# SCO3899 – Myo-inositol-1-phosphate synthase GAPDH-like domain-containing protein in Streptomyces coelicolor

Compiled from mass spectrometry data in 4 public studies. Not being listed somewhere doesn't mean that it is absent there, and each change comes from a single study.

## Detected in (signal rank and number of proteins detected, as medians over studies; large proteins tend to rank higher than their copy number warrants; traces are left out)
cultured cells	rank 96 of 1900 (4 studies, 5 to 370)

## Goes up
Streptomyces coelicolor colonies grown on SFM agar | strain 2H1A vs wild type | 1.5-fold (n=3)
Streptomyces coelicolor colonies grown on SFM agar | strain 2H1I vs wild type | 1.7-fold (n=3)
Streptomyces coelicolor colonies grown on SFM agar | strain 8H1B vs wild type | 1.6-fold (n=3)
Streptomyces coelicolor colonies grown on SFM agar | strain 9H1A vs wild type | 2.2-fold (n=3)
Streptomyces coelicolor colonies grown on SFM agar | strain 9H1B vs wild type | 1.6-fold (n=3)